Lysosomal amino acid transporter 1 homolog (SLC66A1), Homo sapiens

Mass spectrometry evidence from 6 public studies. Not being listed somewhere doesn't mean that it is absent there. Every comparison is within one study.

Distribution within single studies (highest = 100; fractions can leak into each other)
- fractions of MDA-MB-231 cells: large extracellular vesicles 100, small extracellular vesicles 63, blebbisomes 39, motile vesicles 34

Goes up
- ATPAF1, ATPAF2 and FMC1 triple knockout vs wild type [mitoplasts from human HEK293 cells]: 1.8-fold (n=2)
- MYLIP knockdown vs non-targeting control [lysosomes isolated by Lyso-IP from human K562 CRISPRi cells (total lysosomal extract)]: 1.8-fold (n=3)
- 10 µM TBBPA vs DMSO (8 days) [in vitro differentiated human SGBS adipocytes]: 5-fold (n=4)
- 10 µM TBBPS vs DMSO (8 days) [in vitro differentiated human SGBS adipocytes]: 2.1-fold (n=4)
- 10 µM TCBPA vs DMSO (8 days) [in vitro differentiated human SGBS adipocytes]: 2.6-fold (n=4)
- 10 µM TCBPS vs DMSO (8 days) [in vitro differentiated human SGBS adipocytes]: 2.6-fold (n=4)

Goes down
- iPSC 201B7 vs parental dermal fibroblasts [human induced pluripotent stem cells 201B7 vs human dermal fibroblasts HDF1388 in culture]: 3.8-fold (n=3)

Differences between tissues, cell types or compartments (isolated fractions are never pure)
- late vs early endosomes, infected without amphotericin B [Homo sapiens A549 cells]: 7.1-fold higher (n=3)